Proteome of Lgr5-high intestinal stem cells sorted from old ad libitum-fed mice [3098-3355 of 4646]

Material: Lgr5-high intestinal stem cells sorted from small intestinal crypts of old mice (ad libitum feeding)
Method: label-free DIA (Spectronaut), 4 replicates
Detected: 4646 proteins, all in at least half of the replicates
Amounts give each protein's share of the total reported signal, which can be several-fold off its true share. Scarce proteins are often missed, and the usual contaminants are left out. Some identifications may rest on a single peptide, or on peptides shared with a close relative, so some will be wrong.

| gene | accession | name | share (ppm) | found in |
| --- | --- | --- | --- | --- |
| Oxsm | Q9D404 | 3-oxoacyl-[acyl-carrier-protein] synthase, mitochondrial | 26 | 4/4 |
| Ergic3 | Q9CQE7 | Endoplasmic reticulum-Golgi intermediate compartment protein 3 | 26 | 4/4 |
| Ube2g1 | P62254 | Ubiquitin-conjugating enzyme E2 G1 | 26 | 4/4 |
| Chchd1 | Q9CQA6 | Small ribosomal subunit protein mS37 | 26 | 4/4 |
| Hbs1l | Q69ZS7 | HBS1-like protein | 26 | 4/4 |
| Pbld2 | Q9CXN7 | Phenazine biosynthesis-like domain-containing protein 2 | 26 | 4/4 |
| Nat2 | P50295 | Arylamine N-acetyltransferase 2 | 26 | 4/4 |
| Zc3hc1 | Q80YV2 | Zinc finger C3HC-type protein 1 | 26 | 4/4 |
| Pex19 | Q8VCI5 | Peroxisomal biogenesis factor 19 | 26 | 4/4 |
| Lmf1 | Q3U3R4 | Lipase maturation factor 1 | 26 | 2/4 |
| Yif1b | Q9CX30 | Protein YIF1B | 26 | 4/4 |
| Prkcb | P68404 | Protein kinase C beta type | 26 | 4/4 |
| Selenoh | Q3UQA7 | Selenoprotein H | 26 | 4/4 |
| Dph2 | Q9CR25 | 2-(3-amino-3-carboxypropyl)histidine synthase subunit 2 | 26 | 4/4 |
| Mink1 | Q9JM52 | Misshapen-like kinase 1 | 26 | 4/4 |
| Ppan | Q91YU8 | Suppressor of SWI4 1 homolog | 26 | 4/4 |
| Glul | P15105 | Glutamine synthetase | 26 | 4/4 |
| Ptcd2 | Q8R3K3 | Pentatricopeptide repeat-containing protein 2, mitochondrial | 26 | 4/4 |
| Trmt5 | Q9D0C4 | tRNA (guanine(37)-N(1))-methyltransferase | 26 | 4/4 |
| Yy1/Yy2 | Q00899 | Transcriptional repressor protein YY1 | 26 | 4/4 |
| Arih1 | Q9Z1K5 | E3 ubiquitin-protein ligase ARIH1 | 26 | 4/4 |
| Larp4b | Q6A0A2 | La-related protein 4B | 26 | 4/4 |
| Chchd6 | Q91VN4 | MICOS complex subunit Mic25 | 26 | 4/4 |
| Dcaf13 | Q6PAC3 | DDB1- and CUL4-associated factor 13 | 26 | 4/4 |
| Isy1 | Q69ZQ2 | Pre-mRNA-splicing factor ISY1 homolog | 26 | 4/4 |
| Dpysl5 | Q9EQF6 | Dihydropyrimidinase-related protein 5 | 26 | 4/4 |
| Phyh | O35386 | Phytanoyl-CoA dioxygenase, peroxisomal | 26 | 4/4 |
| Cdc42bpb | Q7TT50 | Serine/threonine-protein kinase MRCK beta | 26 | 4/4 |
| Acbd3 | Q8BMP6 | Golgi resident protein GCP60 | 26 | 4/4 |
| Ctcf | Q61164 | Transcriptional repressor CTCF | 26 | 4/4 |
| Cst3 | P21460 | Cystatin-C | 26 | 4/4 |
| Pex6 | Q99LC9 | Peroxisomal ATPase PEX6 | 26 | 4/4 |
| Saal1 | Q9D2C2 | Protein SAAL1 | 26 | 4/4 |
| Ctr9 | Q62018 | RNA polymerase-associated protein CTR9 homolog | 26 | 4/4 |
| Golph3 | Q9CRA5 | Golgi phosphoprotein 3 | 26 | 4/4 |
| Emb | P21995 | Embigin | 26 | 4/4 |
| Rabggta | Q9JHK4 | Geranylgeranyl transferase type-2 subunit alpha | 26 | 4/4 |
| Atp6v0a2 | P15920 | V-type proton ATPase 116 kDa subunit a 2 | 26 | 4/4 |
| Srp9 | P49962 | Signal recognition particle 9 kDa protein | 26 | 4/4 |
| Nek7 | Q9ES74 | Serine/threonine-protein kinase Nek7 | 26 | 4/4 |
| Ctdp1 | Q7TSG2 | RNA polymerase II subunit A C-terminal domain phosphatase | 26 | 4/4 |
| Rabl6 | Q5U3K5 | Rab-like protein 6 | 26 | 4/4 |
| Eif4ebp2 | P70445 | Eukaryotic translation initiation factor 4E-binding protein 2 | 26 | 4/4 |
| Chmp6 | P0C0A3 | Charged multivesicular body protein 6 | 26 | 4/4 |
| Pgap1 | Q3UUQ7 | GPI inositol-deacylase | 26 | 4/4 |
| Sipa1l1 | Q8C0T5 | Signal-induced proliferation-associated 1-like protein 1 | 26 | 4/4 |
| Atxn10 | P28658 | Ataxin-10 | 26 | 4/4 |
| Cops7a | Q9CZ04 | COP9 signalosome complex subunit 7a | 26 | 4/4 |
| Ndrg3 | Q9QYF9 | Protein NDRG3 | 26 | 4/4 |
| Cdcp1 | Q5U462 | CUB domain-containing protein 1 | 26 | 4/4 |
| Ints1 | Q6P4S8 | Integrator complex subunit 1 | 26 | 4/4 |
| Esyt1 | Q3U7R1 | Extended synaptotagmin-1 | 25 | 4/4 |
| Stx5 | Q8K1E0 | Syntaxin-5 | 25 | 4/4 |
| Cnot7 | Q60809 | CCR4-NOT transcription complex subunit 7 | 25 | 4/4 |
| St3gal4 | Q91Y74 | CMP-N-acetylneuraminate-beta-galactosamide-alpha-2,3-sialyltransferase 4 | 25 | 4/4 |
| Sf3a2 | Q62203 | Splicing factor 3A subunit 2 | 25 | 4/4 |
| Naa35 | Q6PHQ8 | N-alpha-acetyltransferase 35, NatC auxiliary subunit | 25 | 4/4 |
| Hdac3 | O88895 | Histone deacetylase 3 | 25 | 4/4 |
| Pdk2 | Q9JK42 | [Pyruvate dehydrogenase (acetyl-transferring)] kinase isozyme 2, mitochondrial | 25 | 4/4 |
| Lamtor2 | Q9JHS3 | Ragulator complex protein LAMTOR2 | 25 | 4/4 |
| Gtf2e1 | Q9D0D5 | General transcription factor IIE subunit 1 | 25 | 4/4 |
| Kpna1 | Q60960 | Importin subunit alpha-5 | 25 | 4/4 |
| Cdk5 | P49615 | Cyclin-dependent kinase 5 | 25 | 4/4 |
| Eif1a | Q60872 | Eukaryotic translation initiation factor 1A | 25 | 4/4 |
| Htatip2 | Q9Z2G9 | Protein HTATIP2 | 25 | 4/4 |
| Morf4l2 | Q9R0Q4 | Mortality factor 4-like protein 2 | 25 | 4/4 |
| Bcl7c | O08664 | B-cell CLL/lymphoma 7 protein family member C | 25 | 4/4 |
| Swi5 | Q8K3D3 | DNA repair protein SWI5 homolog | 25 | 4/4 |
| Nudt7 | Q99P30 | Peroxisomal coenzyme A diphosphatase NUDT7 | 25 | 4/4 |
| Myo18a | Q9JMH9 | Unconventional myosin-XVIIIa | 25 | 4/4 |
| Tsen54 | Q8C2A2 | tRNA-splicing endonuclease subunit Sen54 | 25 | 4/4 |
| Rmdn1 | Q9DCV4 | Regulator of microtubule dynamics protein 1 | 25 | 4/4 |
| Armc1 | Q9D7A8 | Armadillo repeat-containing protein 1 | 25 | 4/4 |
| Myo1e | E9Q634 | Unconventional myosin-Ie | 25 | 4/4 |
| Mak16 | Q8BGS0 | Protein MAK16 homolog | 25 | 4/4 |
| Trmt61a | Q80XC2 | tRNA (adenine(58)-N(1))-methyltransferase catalytic subunit TRMT61A | 25 | 4/4 |
| Lss | Q8BLN5 | Lanosterol synthase | 25 | 4/4 |
| Ankrd17 | Q99NH0 | Ankyrin repeat domain-containing protein 17 | 25 | 4/4 |
| Ptprk | P35822 | Receptor-type tyrosine-protein phosphatase kappa | 25 | 4/4 |
| Mboat7 | Q8CHK3 | Membrane-bound acylglycerophosphatidylinositol O-acyltransferase MBOAT7 | 25 | 4/4 |
| Taf8 | Q9EQH4 | Transcription initiation factor TFIID subunit 8 | 25 | 4/4 |
| Kyat1 | Q8BTY1 | Kynurenine--oxoglutarate transaminase 1 | 25 | 4/4 |
| Seh1l | Q8R2U0 | Nucleoporin SEH1 | 25 | 4/4 |
| Ugt1a2 | P70691 | UDP-glucuronosyltransferase 1-2 | 25 | 4/4 |
| Nudt9 | Q8BVU5 | ADP-ribose pyrophosphatase, mitochondrial | 25 | 4/4 |
| Trabd | Q99JY4 | TraB domain-containing protein | 25 | 4/4 |
| Czib | Q8BHG2 | CXXC motif containing zinc binding protein | 25 | 4/4 |
| Ripk1 | Q60855 | Receptor-interacting serine/threonine-protein kinase 1 | 25 | 4/4 |
| Heatr3 | Q8BQM4 | HEAT repeat-containing protein 3 | 25 | 4/4 |
| Psen1 | P49769 | Presenilin-1 | 25 | 4/4 |
| Wasl | Q91YD9 | Actin nucleation-promoting factor WASL | 25 | 4/4 |
| Zfpl1 | Q9DB43 | Zinc finger protein-like 1 | 25 | 4/4 |
| Kif4 | P33174 | Chromosome-associated kinesin KIF4 | 25 | 4/4 |
| Coa6 | Q8BGD8 | Cytochrome c oxidase assembly factor 6 homolog | 25 | 4/4 |
| Rsl24d1 | Q99L28 | Probable ribosome biogenesis protein RLP24 | 25 | 4/4 |
| Scamp2 | Q9ERN0 | Secretory carrier-associated membrane protein 2 | 25 | 4/4 |
| Flii | Q9JJ28 | Protein flightless-1 homolog | 25 | 4/4 |
| Rufy1 | Q8BIJ7 | RUN and FYVE domain-containing protein 1 | 25 | 4/4 |
| Cox7a2l | Q61387 | Cytochrome c oxidase subunit 7A2-like, mitochondrial | 25 | 4/4 |
| Ceacam1 | P31809 | Cell adhesion molecule CEACAM1 | 25 | 4/4 |
| Mogat2 | Q80W94 | 2-acylglycerol O-acyltransferase 2 | 25 | 4/4 |
| Ndufaf7 | Q9CWG8 | Protein arginine methyltransferase NDUFAF7, mitochondrial | 25 | 4/4 |
| Mipep | A6H611 | Mitochondrial intermediate peptidase | 24 | 4/4 |
| Isca2 | Q9DCB8 | Iron-sulfur cluster assembly 2 homolog, mitochondrial | 24 | 4/4 |
| Tff3 | Q62395 | Trefoil factor 3 | 24 | 4/4 |
| Gucy2c | Q3UWA6 | Guanylyl cyclase C | 24 | 4/4 |
| Rbm27 | Q5SFM8 | RNA-binding protein 27 | 24 | 4/4 |
| Brd2 | Q7JJ13 | Bromodomain-containing protein 2 | 24 | 4/4 |
| Rragc | Q99K70 | Ras-related GTP-binding protein C | 24 | 4/4 |
| Znf593 | Q9DB42 | Zinc finger protein 593 | 24 | 4/4 |
| Rif1 | Q6PR54 | Telomere-associated protein RIF1 | 24 | 4/4 |
| Sh2d6 | Q9D413 | SH2 domain-containing protein 6 | 24 | 4/4 |
| Sec62 | Q8BU14 | Translocation protein SEC62 | 24 | 4/4 |
| Egfr | Q01279 | Epidermal growth factor receptor | 24 | 4/4 |
| Abcg2 | Q7TMS5 | Broad substrate specificity ATP-binding cassette transporter ABCG2 | 24 | 4/4 |
| Timm29 | Q8BGX2 | Mitochondrial import inner membrane translocase subunit Tim29 | 24 | 4/4 |
| Rwdd1 | Q9CQK7 | RWD domain-containing protein 1 | 24 | 4/4 |
| Prkar1a | Q9DBC7 | cAMP-dependent protein kinase type I-alpha regulatory subunit | 24 | 4/4 |
| Slc31a1 | Q8K211 | High affinity copper uptake protein 1 | 24 | 4/4 |
| Elmo3 | Q8BYZ7 | Engulfment and cell motility protein 3 | 24 | 4/4 |
| Naa30 | Q8CES0 | N-alpha-acetyltransferase 30 | 24 | 4/4 |
| Adprs | Q8CG72 | ADP-ribosylhydrolase ARH3 | 24 | 4/4 |
| Slc1a3 | P56564 | Excitatory amino acid transporter 1 | 24 | 4/4 |
| Dtx3l | Q3UIR3 | E3 ubiquitin-protein ligase DTX3L | 24 | 4/4 |
| Pusl1 | A2ADA5 | tRNA pseudouridine synthase-like 1 | 24 | 4/4 |
| Prkca | P20444 | Protein kinase C alpha type | 24 | 4/4 |
| Kat7 | Q5SVQ0 | Histone acetyltransferase KAT7 | 24 | 4/4 |
| Hscb | Q8K3A0 | Iron-sulfur cluster co-chaperone protein HscB | 24 | 4/4 |
| Celf1 | P28659 | CUGBP Elav-like family member 1 | 24 | 4/4 |
| Chmp4c | Q9D7F7 | Charged multivesicular body protein 4c | 24 | 4/4 |
| Gosr1 | O88630 | Golgi SNAP receptor complex member 1 | 24 | 4/4 |
| Tollip | Q9QZ06 | Toll-interacting protein | 24 | 4/4 |
| Nubp1 | Q9R060 | Cytosolic Fe-S cluster assembly factor NUBP1 | 24 | 4/4 |
| Foxred1 | Q3TQB2 | FAD-dependent oxidoreductase domain-containing protein 1 | 24 | 4/4 |
| Utp6 | Q8VCY6 | U3 small nucleolar RNA-associated protein 6 homolog | 24 | 4/4 |
| Slc33a1 | Q99J27 | Acetyl-coenzyme A transporter 1 | 24 | 4/4 |
| Tspan15 | F7BWT7 | Tetraspanin-15 | 24 | 4/4 |
| Fam76b | Q80XP8 | Protein FAM76B | 24 | 4/4 |
| Zfpm1 | O35615 | Zinc finger protein ZFPM1 | 24 | 4/4 |
| Chpt1 | Q8C025 | Cholinephosphotransferase 1 | 24 | 4/4 |
| Ufsp2 | Q99K23 | Ufm1-specific protease 2 | 24 | 4/4 |
| Trim2 | Q9ESN6 | Tripartite motif-containing protein 2 | 24 | 4/4 |
| Raf1 | Q99N57 | RAF proto-oncogene serine/threonine-protein kinase | 24 | 4/4 |
| Maip1 | Q8BHE8 | m-AAA protease-interacting protein 1, mitochondrial | 24 | 4/4 |
| Fbxo30 | Q8BJL1 | F-box only protein 30 | 24 | 4/4 |
| Polb | Q8K409 | DNA polymerase beta | 24 | 4/4 |
| Dapk2 | Q8VDF3 | Death-associated protein kinase 2 | 24 | 4/4 |
| Mpi | Q924M7 | Mannose-6-phosphate isomerase | 23 | 4/4 |
| Os9 | Q8K2C7 | Protein OS-9 | 23 | 4/4 |
| Otud6b | Q8K2H2 | Deubiquitinase OTUD6B | 23 | 4/4 |
| Igf2r | Q07113 | Cation-independent mannose-6-phosphate receptor | 23 | 4/4 |
| Nqo1 | Q64669 | NAD(P)H dehydrogenase [quinone] 1 | 23 | 4/4 |
| Lemd2 | Q6DVA0 | LEM domain-containing protein 2 | 23 | 4/4 |
| Nfya | P23708 | Nuclear transcription factor Y subunit alpha | 23 | 4/4 |
| Pwp1 | Q99LL5 | Periodic tryptophan protein 1 homolog | 23 | 4/4 |
| Polr1f | Q78WZ7 | DNA-directed RNA polymerase I subunit RPA43 | 23 | 4/4 |
| Uqcc1 | Q9CWU6 | Ubiquinol-cytochrome c reductase complex assembly factor 1 | 23 | 4/4 |
| Slc35a1 | Q61420 | CMP-sialic acid transporter | 23 | 4/4 |
| Nop14 | Q8R3N1 | Nucleolar protein 14 | 23 | 4/4 |
| Exosc8 | Q9D753 | Exosome complex component RRP43 | 23 | 4/4 |
| Scamp3 | O35609 | Secretory carrier-associated membrane protein 3 | 23 | 4/4 |
| Hikeshi | Q9DD02 | Protein Hikeshi | 23 | 4/4 |
| Smarcd1 | Q61466 | SWI/SNF-related matrix-associated actin-dependent regulator of chromatin subfamily D member 1 | 23 | 4/4 |
| Ppcs | Q8VDG5 | Phosphopantothenate--cysteine ligase | 23 | 4/4 |
| Wdr74 | Q8VCG3 | WD repeat-containing protein 74 | 23 | 4/4 |
| Dhx36 | Q8VHK9 | ATP-dependent DNA/RNA helicase DHX36 | 23 | 4/4 |
| Agpat5 | Q9D1E8 | 1-acyl-sn-glycerol-3-phosphate acyltransferase epsilon | 23 | 4/4 |
| Acox3 | Q9EPL9 | Peroxisomal acyl-coenzyme A oxidase 3 | 23 | 4/4 |
| Akt1 | P31750 | RAC-alpha serine/threonine-protein kinase | 23 | 4/4 |
| Plscr1 | Q9JJ00 | Phospholipid scramblase 1 | 23 | 4/4 |
| Pola2 | P33611 | DNA polymerase alpha subunit B | 23 | 4/4 |
| Hspa13 | Q8BM72 | Heat shock 70 kDa protein 13 | 23 | 4/4 |
| Ppwd1 | Q8CEC6 | Peptidylprolyl isomerase domain and WD repeat-containing protein 1 | 23 | 4/4 |
| Uaca | Q8CGB3 | Uveal autoantigen with coiled-coil domains and ankyrin repeats | 23 | 4/4 |
| Ncor2 | Q9WU42 | Nuclear receptor corepressor 2 | 23 | 4/4 |
| Lzic | Q8K3C3 | Protein LZIC | 23 | 4/4 |
| Slc44a4 | Q91VA1 | Choline transporter-like protein 4 | 23 | 4/4 |
| Dennd4c | A6H8H2 | DENN domain-containing protein 4C | 23 | 4/4 |
| Scfd2 | Q8BTY8 | Sec1 family domain-containing protein 2 | 23 | 4/4 |
| Arhgef1 | Q61210 | Rho guanine nucleotide exchange factor 1 | 23 | 4/4 |
| Erlec1 | Q8VEH8 | Endoplasmic reticulum lectin 1 | 23 | 4/4 |
| Fars2 | Q99M01 | Phenylalanine--tRNA ligase, mitochondrial | 23 | 4/4 |
| Iyd | Q9DCX8 | Iodotyrosine deiodinase 1 | 23 | 4/4 |
| Dctn5 | Q9QZB9 | Dynactin subunit 5 | 23 | 4/4 |
| Timmdc1 | Q8BUY5 | Complex I assembly factor TIMMDC1, mitochondrial | 23 | 4/4 |
| Rfk | Q8CFV9 | Riboflavin kinase | 23 | 4/4 |
| Yap1 | P46938 | Transcriptional coactivator YAP1 | 23 | 4/4 |
| Polr2g | P62488 | DNA-directed RNA polymerase II subunit RPB7 | 23 | 4/4 |
| Ppm1b | P36993 | Protein phosphatase 1B | 23 | 4/4 |
| Atp6v1c1 | Q9Z1G3 | V-type proton ATPase subunit C 1 | 23 | 4/4 |
| Cdk4 | P30285 | Cyclin-dependent kinase 4 | 23 | 4/4 |
| Tmem126a | Q9D8Y1 | Transmembrane protein 126A | 23 | 4/4 |
| Tor1aip2 | Q8BYU6 | Torsin-1A-interacting protein 2 | 23 | 4/4 |
| Rbm7 | Q9CQT2 | RNA-binding protein 7 | 23 | 4/4 |
| Ints4 | Q8CIM8 | Integrator complex subunit 4 | 23 | 4/4 |
| Acy3 | Q91XE4 | N-acyl-aromatic-L-amino acid amidohydrolase (carboxylate-forming) | 23 | 4/4 |
| Atg7 | Q9D906 | Ubiquitin-like modifier-activating enzyme ATG7 | 23 | 4/4 |
| Cds1 | P98191 | Phosphatidate cytidylyltransferase 1 | 23 | 4/4 |
| Golga5 | Q9QYE6 | Golgin subfamily A member 5 | 23 | 4/4 |
| Slc9a1 | Q61165 | Sodium/hydrogen exchanger 1 | 23 | 4/4 |
| Bpnt2 | Q80V26 | Golgi-resident adenosine 3',5'-bisphosphate 3'-phosphatase | 23 | 4/4 |
| Q80WR5 | Q80WR5 | UPF0688 protein C1orf174 homolog | 23 | 4/4 |
| Oga | Q9EQQ9 | Protein O-GlcNAcase | 23 | 4/4 |
| Spag7 | Q7TNE3 | Sperm-associated antigen 7 | 23 | 4/4 |
| Ric8a | Q3TIR3 | Chaperone Ric-8A | 23 | 3/4 |
| Q922M7 | Q922M7 | Ashwin | 23 | 4/4 |
| Pml | Q60953 | Protein PML | 23 | 4/4 |
| Gfer | P56213 | FAD-linked sulfhydryl oxidase ALR | 23 | 4/4 |
| Ca8 | P28651 | Carbonic anhydrase-related protein | 23 | 4/4 |
| Atp2c1 | Q80XR2 | Calcium-transporting ATPase type 2C member 1 | 23 | 4/4 |
| Mrpl33 | Q9CQP0 | Large ribosomal subunit protein bL33m | 22 | 4/4 |
| Ppp2r5a | Q6PD03 | Serine/threonine-protein phosphatase 2A 56 kDa regulatory subunit alpha isoform | 22 | 4/4 |
| Pik3c2a | Q61194 | Phosphatidylinositol 4-phosphate 3-kinase C2 domain-containing subunit alpha | 22 | 4/4 |
| Ppp2r1b | Q7TNP2 | Serine/threonine-protein phosphatase 2A 65 kDa regulatory subunit A beta isoform | 22 | 4/4 |
| Srp19 | Q9D7A6 | Signal recognition particle 19 kDa protein | 22 | 4/4 |
| Aurkb | O70126 | Aurora kinase B | 22 | 4/4 |
| Rpusd4 | Q9CWX4 | Pseudouridylate synthase RPUSD4, mitochondrial | 22 | 4/4 |
| Bspry | Q80YW5 | B box and SPRY domain-containing protein | 22 | 4/4 |
| Cyfip2 | Q5SQX6 | Cytoplasmic FMR1-interacting protein 2 | 22 | 4/4 |
| Trappc2l | Q9JME7 | Trafficking protein particle complex subunit 2-like protein | 22 | 4/4 |
| Uqcc5 | Q8C1Q6 | Ubiquinol-cytochrome c reductase complex assembly factor 5 | 22 | 4/4 |
| Sdhaf2 | Q8C6I2 | Succinate dehydrogenase assembly factor 2, mitochondrial | 22 | 4/4 |
| Ptgfrn | Q9WV91 | Prostaglandin F2 receptor negative regulator | 22 | 4/4 |
| Fahd2a | Q3TC72 | Oxaloacetate tautomerase Fahd2a, mitochondrial | 22 | 4/4 |
| Tbl1x | Q9QXE7 | F-box-like/WD repeat-containing protein TBL1X | 22 | 4/4 |
| Trp53i11 | Q4QQM4 | Tumor protein p53-inducible protein 11 | 22 | 4/4 |
| Lnpep | Q8C129 | Leucyl-cystinyl aminopeptidase | 22 | 4/4 |
| Apoe | P08226 | Apolipoprotein E | 22 | 4/4 |
| Sdcbp | O08992 | Syntenin-1 | 22 | 4/4 |
| Rnaseh2c | Q9CQ18 | Ribonuclease H2 subunit C | 22 | 4/4 |
| Riox2 | Q8CD15 | Ribosomal oxygenase 2 | 22 | 4/4 |
| Chaf1b | Q9D0N7 | Chromatin assembly factor 1 subunit B | 22 | 4/4 |
| Vps53 | Q8CCB4 | Vacuolar protein sorting-associated protein 53 homolog | 22 | 4/4 |
| Gns | Q8BFR4 | N-acetylglucosamine-6-sulfatase | 22 | 4/4 |
| C1galt1 | Q9JJ06 | Glycoprotein-N-acetylgalactosamine 3-beta-galactosyltransferase 1 | 22 | 4/4 |
| Gstk1 | Q9DCM2 | Glutathione S-transferase kappa 1 | 22 | 4/4 |
| Mta1 | Q8K4B0 | Metastasis-associated protein MTA1 | 22 | 4/4 |
| Tac1 | P41539 | Protachykinin-1 | 22 | 4/4 |
| Rhpn2 | Q8BWR8 | Rhophilin-2 | 22 | 4/4 |
| Pclaf | Q9CQX4 | PCNA-associated factor | 22 | 4/4 |
| Hid1 | Q8R1F6 | Protein HID1 | 22 | 4/4 |
| Tbc1d13 | Q8R3D1 | TBC1 domain family member 13 | 22 | 4/4 |
| Bid | P70444 | BH3-interacting domain death agonist | 22 | 4/4 |
| Xpot | Q9CRT8 | Exportin-T | 22 | 4/4 |
| Mad1l1 | Q9WTX8 | Mitotic spindle assembly checkpoint protein MAD1 | 22 | 4/4 |
| Hsd11b2 | P51661 | 11-beta-hydroxysteroid dehydrogenase type 2 | 22 | 4/4 |
| Aldoc | P05063 | Fructose-bisphosphate aldolase C | 22 | 4/4 |
| Pcnt | P48725 | Pericentrin | 22 | 4/4 |
| Ubxn7 | Q6P5G6 | UBX domain-containing protein 7 | 22 | 4/4 |
| Ca4 | Q64444 | Carbonic anhydrase 4 | 22 | 4/4 |
| Sh2d4a | Q9D7V1 | SH2 domain-containing protein 4A | 22 | 4/4 |
| Gm2a | Q60648 | Ganglioside GM2 activator | 22 | 4/4 |
| Tnks1bp1 | P58871 | 182 kDa tankyrase-1-binding protein | 22 | 4/4 |
| Lmcd1 | Q8VEE1 | LIM and cysteine-rich domains protein 1 | 22 | 4/4 |
| Rcl1 | Q9JJT0 | RNA 3'-terminal phosphate cyclase-like protein | 22 | 4/4 |
| Ubp1 | Q811S7 | Upstream-binding protein 1 | 22 | 4/4 |
| Nfkb1 | P25799 | Nuclear factor NF-kappa-B p105 subunit | 22 | 4/4 |
| Gemin2 | Q9CQQ4 | Gem-associated protein 2 | 22 | 4/4 |